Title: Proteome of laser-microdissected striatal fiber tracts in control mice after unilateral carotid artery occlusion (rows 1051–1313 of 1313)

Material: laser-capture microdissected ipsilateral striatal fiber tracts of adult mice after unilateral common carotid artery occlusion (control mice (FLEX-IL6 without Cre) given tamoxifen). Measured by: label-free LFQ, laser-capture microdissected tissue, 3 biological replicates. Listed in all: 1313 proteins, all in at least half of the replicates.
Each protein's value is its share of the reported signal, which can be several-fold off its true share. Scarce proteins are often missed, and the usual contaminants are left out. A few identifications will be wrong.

rank	gene	accession	name	amount (ppm)	seen in
1051	Naxd	Q9CZ42	ATP-dependent (S)-NAD(P)H-hydrate dehydratase	23	3/3
1052	Pdia6	Q922R8	Protein disulfide-isomerase A6	23	3/3
1053	Ddx39b	Q9Z1N5	Spliceosome RNA helicase Ddx39b	23	3/3
1054	Get3	O54984	ATPase GET3	23	3/3
1055	Mapk10	Q61831	Mitogen-activated protein kinase 10	23	3/3
1056	Cacybp	Q9CXW3	Calcyclin-binding protein	23	2/3
1057	C1qa	P98086	Complement C1q subcomponent subunit A	23	3/3
1058	Hars1	Q61035	Histidine--tRNA ligase, cytoplasmic	23	3/3
1059	Alad	P10518	Delta-aminolevulinic acid dehydratase	23	2/3
1060	Yars1	Q91WQ3	Tyrosine--tRNA ligase, cytoplasmic	23	3/3
1061	Nt5c	Q9JM14	5'(3')-deoxyribonucleotidase, cytosolic type	23	3/3
1062	Dhrs1	Q99L04	Dehydrogenase/reductase SDR family member 1	23	2/3
1063	Psmc1	P62192	26S proteasome regulatory subunit 4	23	3/3
1064	Txn2	P97493	Thioredoxin, mitochondrial	23	3/3
1065	Dctn4	Q8CBY8	Dynactin subunit 4	23	2/3
1066	Slc8a1	P70414	Sodium/calcium exchanger 1	23	3/3
1067	Ubqln2	Q9QZM0	Ubiquilin-2	22	3/3
1068	Sik3	Q6P4S6	Serine/threonine-protein kinase SIK3	22	3/3
1069	Rps26	P62855	Small ribosomal subunit protein eS26	22	2/3
1070	Bphl	Q8R164	Serine hydrolase BPHL	22	3/3
1071	Flot2	Q60634	Flotillin-2	22	2/3
1072	Pin1	Q9QUR7	Peptidyl-prolyl cis-trans isomerase NIMA-interacting 1	22	3/3
1073	H2bc4/H2bc9/H2bc18/…	Q6ZWY9	Histone H2B type 1-C/E/G	22	3/3
1074	Efcab3	A0A1D5RLM8	EF-hand calcium binding domain 3	22	2/3
1075	Akr7a2	Q8CG76	Aflatoxin B1 aldehyde reductase member 2	22	2/3
1076	Pkia	P63248	cAMP-dependent protein kinase inhibitor alpha	21	3/3
1077	Rgs7	O54829	Regulator of G-protein signaling 7	21	3/3
1078	Lin7c	O88952	Protein lin-7 homolog C	21	2/3
1079	Ftl1	P29391	Ferritin light chain 1	21	3/3
1080	Clip2	Q9Z0H8	CAP-Gly domain-containing linker protein 2	21	2/3
1081	Maoa	Q64133	Amine oxidase [flavin-containing] A	21	3/3
1082	Lgalsl	Q8VED9	Galectin-related protein	20	2/3
1083	Akr1b10	D3Z494	aldose reductase	20	3/3
1084	Sri	Q6P069	Sorcin	20	3/3
1085	Gsr	P47791	Glutathione reductase, mitochondrial	20	2/3
1086	Rps27	Q6ZWU9	Small ribosomal subunit protein eS27	20	3/3
1087	Pde4d	Q01063	3',5'-cyclic-AMP phosphodiesterase 4D	20	3/3
1088	Dhx9	O70133	ATP-dependent RNA helicase A	20	3/3
1089	Syncrip	Q7TMK9	Heterogeneous nuclear ribonucleoprotein Q	20	2/3
1090	Tomm20	Q9DCC8	Mitochondrial import receptor subunit TOM20 homolog	20	2/3
1091	Enoph1	Q8BGB7	Enolase-phosphatase E1	20	3/3
1092	Sst	P60041	Somatostatin	20	2/3
1093	Epdr1	Q99M71	Mammalian ependymin-related protein 1	20	3/3
1094	Ociad2	Q9D8W7	OCIA domain-containing protein 2	19	3/3
1095	Ptpn11	P35235	Tyrosine-protein phosphatase non-receptor type 11	19	3/3
1096	Adk	P55264	Adenosine kinase	19	3/3
1097	Prpsap2	Q8R574	Phosphoribosyl pyrophosphate synthase-associated protein 2	19	2/3
1098	Th	P24529	Tyrosine 3-monooxygenase	19	3/3
1099	Cbx3	P23198	Chromobox protein homolog 3	19	2/3
1100	Mat2b	Q99LB6	Methionine adenosyltransferase 2 subunit beta	19	3/3
1101	Usp14	Q9JMA1	Ubiquitin carboxyl-terminal hydrolase 14	19	3/3
1102	Ppp1r1a	Q9ERT9	Protein phosphatase 1 regulatory subunit 1A	19	3/3
1103	Lonp1	Q8CGK3	Lon protease homolog, mitochondrial	19	2/3
1104	Cyria	Q8BHZ0	CYFIP-related Rac1 interactor A	19	2/3
1105	Gmpr	Q9DCZ1	GMP reductase 1	19	3/3
1106	Prep	Q9QUR6	Prolyl endopeptidase	19	3/3
1107	Gpx1	P11352	Glutathione peroxidase 1	19	3/3
1108	Cops3	O88543	COP9 signalosome complex subunit 3	19	2/3
1109	Arl8a	Q8VEH3	ADP-ribosylation factor-like protein 8A	19	2/3
1110	Pa2g4	P50580	Proliferation-associated protein 2G4	19	3/3
1111	Atic	Q9CWJ9	Bifunctional purine biosynthesis protein ATIC	18	3/3
1112	Ppp2r5e	Q61151	Serine/threonine-protein phosphatase 2A 56 kDa regulatory subunit epsilon isoform	18	2/3
1113	Wdr37	Q8CBE3	WD repeat-containing protein 37	18	2/3
1114	Calu	O35887	Calumenin	18	2/3
1115	Ufm1	P61961	Ubiquitin-fold modifier 1	18	3/3
1116	Ube2d3/Ube2d2	P61079	Ubiquitin-conjugating enzyme E2 D3	18	3/3
1117	Ndrg4	Q8BTG7	Protein NDRG4	18	2/3
1118	Cyb5a	P56395	Cytochrome b5	18	2/3
1119	Pspc1	Q8R326	Paraspeckle component 1	18	3/3
1120	Rab21	P35282	Ras-related protein Rab-21	18	2/3
1121	Dync1i1	O88485	Cytoplasmic dynein 1 intermediate chain 1	17	3/3
1122	Adss2	P46664	Adenylosuccinate synthetase isozyme 2	17	2/3
1123	Picalm	Q7M6Y3	Phosphatidylinositol-binding clathrin assembly protein	17	2/3
1124	S100a16	Q9D708	Protein S100-A16	17	3/3
1125	Agfg1	Q8K2K6	Arf-GAP domain and FG repeat-containing protein 1	17	2/3
1126	Tmsb15b1	A2AF33	Thymosin beta	17	2/3
1127	Rbbp4	Q60972	Histone-binding protein RBBP4	17	3/3
1128	Tpm4	Q6IRU2	Tropomyosin alpha-4 chain	17	2/3
1129	Gna11	P21278	Guanine nucleotide-binding protein subunit alpha-11	17	2/3
1130	Hadh	Q61425	Hydroxyacyl-coenzyme A dehydrogenase, mitochondrial	17	3/3
1131	Rras2	P62071	Ras-related protein R-Ras2	17	2/3
1132	Oat	P29758	Ornithine aminotransferase, mitochondrial	17	2/3
1133	Eif4a3	Q91VC3	Eukaryotic initiation factor 4A-III	17	3/3
1134	Cops5	O35864	COP9 signalosome complex subunit 5	16	3/3
1135	Fahd2a	Q3TC72	Oxaloacetate tautomerase Fahd2a, mitochondrial	16	3/3
1136	Gnb5	P62881	Guanine nucleotide-binding protein subunit beta-5	16	2/3
1137	Nutf2	P61971	Nuclear transport factor 2	16	2/3
1138	Vbp1	P61759	Prefoldin subunit 3	16	3/3
1139	Gart	Q64737	Trifunctional purine biosynthetic protein adenosine-3	16	3/3
1140	Scamp5	Q9JKD3	Secretory carrier-associated membrane protein 5	16	2/3
1141	Ttn	A2ASS6	Titin	16	2/3
1142	Mpc2	Q9D023	Mitochondrial pyruvate carrier 2	16	3/3
1143	Hapln4	Q80WM4	Hyaluronan and proteoglycan link protein 4	16	3/3
1144	Ppa2	Q91VM9	Inorganic pyrophosphatase 2, mitochondrial	16	2/3
1145	Pdia4	P08003	Protein disulfide-isomerase A4	16	2/3
1146	Mrpl12	Q9DB15	Large ribosomal subunit protein bL12m	16	3/3
1147	Kif2a	P28740	Kinesin-like protein KIF2A	16	2/3
1148	Exog	Q8C163	Nuclease EXOG, mitochondrial	16	3/3
1149	Rnpep	Q8VCT3	Aminopeptidase B	16	2/3
1150	Sec22b	O08547	Vesicle-trafficking protein SEC22b	16	3/3
1151	Ptgds	O09114	Prostaglandin-H2 D-isomerase	15	2/3
1152	Nbea	Q9EPN1	Neurobeachin	15	2/3
1153	Hsd17b4	P51660	Peroxisomal multifunctional enzyme type 2	15	3/3
1154	Snrpe	P62305	Small nuclear ribonucleoprotein E	15	3/3
1155	Hacd3	Q8K2C9	Very-long-chain (3R)-3-hydroxyacyl-CoA dehydratase 3	15	3/3
1156	Srsf2	Q62093	Serine/arginine-rich splicing factor 2	15	2/3
1157	Kras	P32883	GTPase KRas	15	2/3
1158	Fbxo2	Q80UW2	F-box only protein 2	15	3/3
1159	Etfdh	Q921G7	Electron transfer flavoprotein-ubiquinone oxidoreductase, mitochondrial	15	2/3
1160	Gnas	P63094	Guanine nucleotide-binding protein G(s) subunit alpha isoforms short	15	2/3
1161	Ppp2r5d	Q91V89	Serine/threonine-protein phosphatase 2A 56 kDa regulatory subunit	15	2/3
1162	Tomm22	Q9CPQ3	Mitochondrial import receptor subunit TOM22 homolog	15	2/3
1163	Arf5	P84084	ADP-ribosylation factor 5	15	2/3
1164	Myef2	Q8C854	Myelin expression factor 2	15	3/3
1165	Brk1	Q91VR8	Protein BRICK1	15	2/3
1166	Gnb4	P29387	Guanine nucleotide-binding protein subunit beta-4	14	2/3
1167	Rasal1	Q9Z268	RasGAP-activating-like protein 1	14	2/3
1168	Ppp1cc	P63087	Serine/threonine-protein phosphatase PP1-gamma catalytic subunit	14	3/3
1169	Pepd	Q11136	Xaa-Pro dipeptidase	14	2/3
1170	Them4	Q3UUI3	Acyl-coenzyme A thioesterase THEM4	14	3/3
1171	Snd1	Q78PY7	Staphylococcal nuclease domain-containing protein 1	14	2/3
1172	Gad2	P48320	Glutamate decarboxylase 2	14	2/3
1173	Eif4a1	P60843	Eukaryotic initiation factor 4A-I	14	3/3
1174	Gclc	P97494	Glutamate--cysteine ligase catalytic subunit	14	3/3
1175	Akap12	Q9WTQ5	A-kinase anchor protein 12	14	3/3
1176	Lancl2	Q9JJK2	LanC-like protein 2	14	2/3
1177	Glrx3	Q9CQM9	Glutaredoxin-3	14	2/3
1178	Txnrd1	Q9JMH6	Thioredoxin reductase 1, cytoplasmic	14	3/3
1179	Mtnd5	P03921	NADH-ubiquinone oxidoreductase chain 5	14	2/3
1180	Acaa1a/Acaa1b	Q921H8	3-ketoacyl-CoA thiolase A, peroxisomal	13	3/3
1181	Tmpo	Q61029	Lamina-associated polypeptide 2, isoforms beta/delta/epsilon/gamma	13	3/3
1182	Nars1	Q8BP47	Asparagine--tRNA ligase, cytoplasmic	13	2/3
1183	Ubqln1	Q8R317	Ubiquilin-1	13	2/3
1184	Ipo5	Q8BKC5	Importin-5	13	2/3
1185	Ddx3x/D1Pas1	Q62167	ATP-dependent RNA helicase DDX3X	13	2/3
1186	Dctn3	Q9Z0Y1	Dynactin subunit 3	13	2/3
1187	Erp44	Q9D1Q6	Endoplasmic reticulum resident protein 44	13	3/3
1188	Ube2o	Q6ZPJ3	(E3-independent) E2 ubiquitin-conjugating enzyme UBE2O	13	3/3
1189	Cryz	P47199	Quinone oxidoreductase	13	3/3
1190	Rap1gap2	Q5SVL6	Rap1 GTPase-activating protein 2	13	2/3
1191	Ppp1r14a	Q91VC7	Protein phosphatase 1 regulatory subunit 14A	13	3/3
1192	Psmd3	P14685	26S proteasome non-ATPase regulatory subunit 3	13	2/3
1193	Ndufa3	Q9CQ91	NADH dehydrogenase [ubiquinone] 1 alpha subcomplex subunit 3	13	2/3
1194	Gsto1	O09131	Glutathione S-transferase omega-1	12	3/3
1195	Micos13	Q8R404	MICOS complex subunit MIC13	12	2/3
1196	Fkbp8	O35465	Peptidyl-prolyl cis-trans isomerase FKBP8	12	3/3
1197	Timm8b	P62077	Mitochondrial import inner membrane translocase subunit Tim8 B	12	3/3
1198	Fhl1	P97447	Four and a half LIM domains protein 1	12	2/3
1199	Ddc	O88533	Aromatic-L-amino-acid decarboxylase	12	2/3
1200	Anxa3	O35639	Annexin A3	12	3/3
1201	Kbtbd11	Q8BNW9	Kelch repeat and BTB domain-containing protein 11	12	2/3
1202	Ckap5	A2AGT5	Cytoskeleton-associated protein 5	12	2/3
1203	Cpe	Q00493	Carboxypeptidase E	12	3/3
1204	Bcat1	P24288	Branched-chain-amino-acid aminotransferase, cytosolic	12	3/3
1205	Rpl36	P47964	Large ribosomal subunit protein eL36	12	2/3
1206	Coro2b	Q8BH44	Coronin-2B	12	2/3
1207	Armc1	Q9D7A8	Armadillo repeat-containing protein 1	12	3/3
1208	Atad3a	Q925I1	ATPase family AAA domain-containing protein 3A	12	2/3
1209	Snrpb/Snrpn	P27048	Small nuclear ribonucleoprotein-associated protein B	12	2/3
1210	Grpel1	Q99LP6	GrpE protein homolog 1, mitochondrial	12	2/3
1211	Tpd52l2	Q9CYZ2	Tumor protein D54	12	2/3
1212	Ap3m2	Q8R2R9	AP-3 complex subunit mu-2	11	3/3
1213	Nisch	Q80TM9	Nischarin	11	3/3
1214	U2af2	P26369	Splicing factor U2AF 65 kDa subunit	11	3/3
1215	Tmem256	Q5F285	Transmembrane protein 256	11	2/3
1216	Rheb	Q921J2	GTP-binding protein Rheb	11	2/3
1217	Tmem263	Q9DAM7	Transmembrane protein 263	11	2/3
1218	Por	P37040	NADPH--cytochrome P450 reductase	11	3/3
1219	Eif2s3x/Eif2s3y	Q9Z0N1	Eukaryotic translation initiation factor 2 subunit 3, X-linked	11	2/3
1220	Ssb	P32067	Lupus La protein homolog	11	3/3
1221	Erlin2	Q8BFZ9	Erlin-2	11	2/3
1222	Akap7	O55074	A-kinase anchor protein 7 isoform alpha	11	2/3
1223	Crkl	P47941	Crk-like protein	11	3/3
1224	Hpcal1	P62748	Hippocalcin-like protein 1	11	3/3
1225	Kctd12	Q6WVG3	BTB/POZ domain-containing protein KCTD12	10	3/3
1226	Lamp2	P17047	Lysosome-associated membrane glycoprotein 2	10	3/3
1227	Ddb1	Q3U1J4	DNA damage-binding protein 1	10	2/3
1228	Pfdn4	E9Q6U4	Prefoldin subunit 4	10	2/3
1229	Fam136a	Q9CR98	Protein FAM136A	10	2/3
1230	Agap3/Agap1	Q8VHH5	Arf-GAP with GTPase, ANK repeat and PH domain-containing protein 3	10	2/3
1231	Kcna1	P16388	Potassium voltage-gated channel subfamily A member 1	10	2/3
1232	Scg2	Q03517	Secretogranin-2	10	2/3
1233	Micos10	Q7TNS2	MICOS complex subunit Mic10	9.8	2/3
1234	Pitpnm1	O35954	Membrane-associated phosphatidylinositol transfer protein 1	9.8	3/3
1235	Sncg	Q9Z0F7	Gamma-synuclein	9.8	2/3
1236	Mras	O08989	Ras-related protein M-Ras	9.7	2/3
1237	Hgs	Q99LI8	Hepatocyte growth factor-regulated tyrosine kinase substrate	9.7	2/3
1238	Pcnp	Q6P8I4	PEST proteolytic signal-containing nuclear protein	9.6	2/3
1239	Stk24	Q99KH8	Serine/threonine-protein kinase 24	9.6	2/3
1240	Atg3	Q9CPX6	Ubiquitin-like-conjugating enzyme ATG3	9.6	3/3
1241	Scrn3	Q3TMH2	Secernin-3	9.4	2/3
1242	Ptpn5	P54830	Tyrosine-protein phosphatase non-receptor type 5	9.3	2/3
1243	Rpl36a	P83882	Large ribosomal subunit protein eL42	9.3	2/3
1244	Isyna1	Q9JHU9	Inositol-3-phosphate synthase 1	9.3	3/3
1245	C2cd2l	Q80X80	Phospholipid transfer protein C2CD2L	9.2	2/3
1246	Selenbp2/Selenbp1	Q63836	Selenium-binding protein 2	9.1	2/3
1247	Gss	P51855	Glutathione synthetase	9.1	2/3
1248	Adrm1	Q9JKV1	Proteasomal ubiquitin receptor ADRM1	9	3/3
1249	Cirbp	P60824	Cold-inducible RNA-binding protein	8.8	2/3
1250	Tecr	Q9CY27	Very-long-chain enoyl-CoA reductase	8.8	2/3
1251	Rab8a	P55258	Ras-related protein Rab-8A	8.7	3/3
1252	Hibch	Q8QZS1	3-hydroxyisobutyryl-CoA hydrolase, mitochondrial	8.7	2/3
1253	Slc2a3	P32037	Solute carrier family 2, facilitated glucose transporter member 3	8.7	2/3
1254	Snrpa	Q62189	U1 small nuclear ribonucleoprotein A	8.6	2/3
1255	Aamdc	Q8R0P4	Mth938 domain-containing protein	8.6	2/3
1256	Arhgap44	Q5SSM3	Rho GTPase-activating protein 44	8.6	3/3
1257	Trio	Q0KL02	Triple functional domain protein	8.5	2/3
1258	Capns1	O88456	Calpain small subunit 1	8.4	2/3
1259	Ewsr1	Q61545	RNA-binding protein EWS	8.4	3/3
1260	Trim29	Q8R2Q0	Tripartite motif-containing protein 29	8.2	2/3
1261	Hint3	Q9CPS6	Adenosine 5'-monophosphoramidase HINT3	8.1	2/3
1262	Aldh4a1	Q8CHT0	Delta-1-pyrroline-5-carboxylate dehydrogenase, mitochondrial	8.1	2/3
1263	Rab8b	P61028	Ras-related protein Rab-8B	8.1	3/3
1264	Ctsl	P06797	Procathepsin L	8.1	2/3
1265	Ndufa1	O35683	NADH dehydrogenase [ubiquinone] 1 alpha subcomplex subunit 1	8	2/3
1266	Map7d2	A2AG50	MAP7 domain-containing protein 2	8	2/3
1267	Ssbp1	Q9CYR0	Single-stranded DNA-binding protein, mitochondrial	7.8	2/3
1268	Pdcd6	P12815	Programmed cell death protein 6	7.8	2/3
1269	Sgtb	Q8VD33	Small glutamine-rich tetratricopeptide repeat-containing protein beta	7.7	2/3
1270	Wipf3	P0C7L0	WAS/WASL-interacting protein family member 3	7.6	2/3
1271	Farp1	F8VPU2	FERM, ARHGEF and pleckstrin domain-containing protein 1	7.4	2/3
1272	Tsr2	Q8C8T8	Pre-rRNA-processing protein TSR2 homolog	7.3	2/3
1273	Aldh1b1	Q9CZS1	Aldehyde dehydrogenase X, mitochondrial	7.2	2/3
1274	Mtch1	Q791T5	Mitochondrial carrier homolog 1	7.2	2/3
1275	Capza1	P47753	F-actin-capping protein subunit alpha-1	7.1	3/3
1276	Psme1	P97371	Proteasome activator complex subunit 1	7	2/3
1277	Erp29	P57759	Endoplasmic reticulum resident protein 29	7	2/3
1278	Dpy30	Q99LT0	Protein dpy-30 homolog	6.8	2/3
1279	Pccb	Q99MN9	Propionyl-CoA carboxylase beta chain, mitochondrial	6.7	2/3
1280	Sh3bgrl	Q9JJU8	Adapter Sh3bgrl	6.7	2/3
1281	Mfn2	Q80U63	Mitofusin-2	6.6	2/3
1282	Mpp1	P70290	55 kDa erythrocyte membrane protein	6.5	2/3
1283	Impact	O55091	Protein IMPACT	6.5	2/3
1284	Hmgcl	P38060	Hydroxymethylglutaryl-CoA lyase, mitochondrial	6.5	2/3
1285	Slc25a1	Q8JZU2	Tricarboxylate transport protein, mitochondrial	6.4	2/3
1286	Tubal3	Q3UX10	Tubulin alpha chain-like 3	6.1	2/3
1287	Sh3gl3	Q62421	Endophilin-A3	6.1	2/3
1288	Psmd14	O35593	26S proteasome non-ATPase regulatory subunit 14	6.1	2/3
1289	Snrnp70	Q62376	U1 small nuclear ribonucleoprotein 70 kDa	6.1	2/3
1290	Cul2	Q9D4H8	Cullin-2	5.9	2/3
1291	Hspa12b	Q9CZJ2	Heat shock 70 kDa protein 12B	5.9	2/3
1292	Coq9	Q8K1Z0	Ubiquinone biosynthesis protein COQ9, mitochondrial	5.8	2/3
1293	Isoc2a	P85094	Isochorismatase domain-containing protein 2A	5.6	2/3
1294	Sorbs1	Q62417	Sorbin and SH3 domain-containing protein 1	5.3	2/3
1295	Eif4g1	Q6NZJ6	Eukaryotic translation initiation factor 4 gamma 1	5.3	3/3
1296	Cyp46a1	Q9WVK8	Cholesterol 24-hydroxylase	5.3	3/3
1297	Sh3glb1	Q9JK48	Endophilin-B1	5.2	2/3
1298	Coa6	Q8BGD8	Cytochrome c oxidase assembly factor 6 homolog	5.2	2/3
1299	Eipr1	Q8K0G5	EARP and GARP complex-interacting protein 1	5	2/3
1300	Me3	Q8BMF3	NADP-dependent malic enzyme, mitochondrial	4.9	2/3
1301	Dnpep	Q9Z2W0	Aspartyl aminopeptidase	4.7	2/3
1302	Pmm1	O35621	Phosphomannomutase 1	4.7	2/3
1303	Xpnpep1	Q6P1B1	Xaa-Pro aminopeptidase 1	4.2	2/3
1304	Osbpl8	B9EJ86	Oxysterol-binding protein-related protein 8	4.1	2/3
1305	Trappc3	O55013	Trafficking protein particle complex subunit 3	4.1	2/3
1306	Dnajb2	Q9QYI5	DnaJ homolog subfamily B member 2	3.9	2/3
1307	Nolc1	E9Q5C9	Nucleolar and coiled-body phosphoprotein 1	3.6	2/3
1308	Kalrn	A2CG49	Kalirin	3.2	2/3
1309	Pten	O08586	Phosphatidylinositol 3,4,5-trisphosphate 3-phosphatase and dual-specificity protein phosphatase PTEN	2.7	2/3
1310	Ddx19a/Ddx25	Q61655	ATP-dependent RNA helicase DDX19A	2.5	2/3
1311	Dsp	E9Q557	Desmoplakin	1.2	3/3
1312	Fbxo41	Q6NS60	F-box only protein 41	1.2	2/3
1313	Jup	Q02257	Junction plakoglobin	0.94	2/3